rgn Regucalcin in Danio rerio [Q6TLF6]

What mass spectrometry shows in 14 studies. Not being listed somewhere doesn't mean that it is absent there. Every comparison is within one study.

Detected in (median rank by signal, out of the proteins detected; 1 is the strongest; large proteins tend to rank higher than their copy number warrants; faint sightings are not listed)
• gastrointestinal tract	rank 18 of 1700 (1 study)
• gut	rank 86 of 480 (1 study)
• liver	rank 330 of 3000 (2 studies, 200 to 470)
• brain	rank 360 of 800 (1 study)
• retina	rank 750 of 1300 (1 study)
• sperm	rank 1500 of 4700 (1 study)
• eye	rank 1200 of 2700 (1 study)
• atrium	rank 1700 of 5300 (1 study)
• larva	rank 1500 of 3500 (2 studies, 620 to 2400)
• ventricle	rank 2000 of 5000 (1 study)
• embryo	rank 2800 of 7700 (1 study)
• PAC2 cells	rank 4300 of 6400 (1 study)

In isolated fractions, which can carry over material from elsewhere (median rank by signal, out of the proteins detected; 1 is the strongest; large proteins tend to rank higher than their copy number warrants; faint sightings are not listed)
• lens, cortex	rank 110 of 1600 (1 study)
• lens, nucleus	rank 180 of 1500 (1 study)

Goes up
• day 14 (stationary phase) vs day 8 (exponential phase) — zebrafish PAC2 embryonic cell line cultured cells — 1.7× (n=4)
• day 28 (late stationary phase) vs day 4 (early exponential phase) — zebrafish PAC2 embryonic cell line cultured cells — 2.9× (n=3)
• day 18 (early stationary phase) vs day 7 (mid-exponential phase) — zebrafish PAC2 embryonic cell line cultured cells — 2.2× (n=3)